nup60 – Nucleoporin nup60 in Schizosaccharomyces pombe

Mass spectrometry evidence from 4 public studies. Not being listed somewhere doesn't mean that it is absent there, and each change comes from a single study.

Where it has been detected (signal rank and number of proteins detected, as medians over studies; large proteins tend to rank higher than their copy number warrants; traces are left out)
cultured cells | #960 of 2400 (3 studies, 920 to 1600)

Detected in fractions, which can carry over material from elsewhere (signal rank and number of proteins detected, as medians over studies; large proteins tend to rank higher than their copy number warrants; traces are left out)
cultured cells, culture medium | #220 of 2800 (1 study)

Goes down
thiamine (3 h, slp1 repression) vs no thiamine (3 h) — fission yeast p41-nmt1:slp1 cells grown in EMM — 1.8-fold (n=4)
thiamine (4 h, slp1 repression) vs 0 h — fission yeast p41-nmt1:slp1 cells grown in EMM — 1.9-fold (n=4)
thiamine (5 h, slp1 repression) vs 0 h — fission yeast p41-nmt1:slp1 cells grown in EMM — 2.3-fold (n=4)
thiamine (6 h, slp1 repression) vs 0 h — fission yeast p41-nmt1:slp1 cells grown in EMM — 3.2-fold (n=4)
phosphate starvation for 12 h vs phosphate-replete medium — culture medium of Schizosaccharomyces pombe cells grown in defined synthetic medium for 12 h — 2.2-fold (n=3)